## Os02g0576700 NAP1-related protein 2 in Oryza sativa [Q69JW2]

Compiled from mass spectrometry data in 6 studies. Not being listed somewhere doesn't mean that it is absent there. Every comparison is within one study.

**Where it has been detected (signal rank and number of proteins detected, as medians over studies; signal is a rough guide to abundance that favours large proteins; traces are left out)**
  cultured cells  rank 440 of 1900 (1 study)
  shoot  rank 860 of 4300 (1 study)
  shoot (Oryza sativa with Rhizoctonia solani)  rank 1000 of 4300 (1 study)
  leaf  rank 1200 of 5200 (4 studies, 850 to 3100)
  seed  rank 2500 of 6000 (1 study)

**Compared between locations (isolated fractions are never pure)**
  seed vs leaf — Oryza sativa — 2.2-fold lower (n=3)